Canis lupus ATP5F1C (ATP synthase subunit gamma)

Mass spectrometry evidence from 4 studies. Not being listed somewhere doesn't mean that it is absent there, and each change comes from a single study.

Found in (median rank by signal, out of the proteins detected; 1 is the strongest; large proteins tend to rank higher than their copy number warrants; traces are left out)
SI-6 cells (Canis lupus familiaris with Influenza A virus) | no. 220 of 1300 (1 study)
MDCK cells (Canis lupus familiaris with Influenza A virus) | no. 230 of 1300 (1 study)
endothelial colony-forming cells | no. 590 of 7200 (1 study)

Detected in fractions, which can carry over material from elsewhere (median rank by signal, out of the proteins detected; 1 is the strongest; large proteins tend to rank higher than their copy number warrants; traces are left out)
cecum, mucus | no. 190 of 2700 (1 study)
distal colon, mucus | no. 310 of 3600 (1 study)
proximal colon, mucus | no. 300 of 3200 (1 study)
jejunum, mucus | no. 360 of 3500 (1 study)
duodenum, mucus | no. 390 of 3300 (1 study)
ileum, mucus | no. 530 of 3100 (1 study)

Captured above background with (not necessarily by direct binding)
claudin 10b pull-down vs GFP alone [anti-GFP pull-downs from MDCK-C7 cells expressing tagged human claudins or GFP]: 2.3-fold (n=4)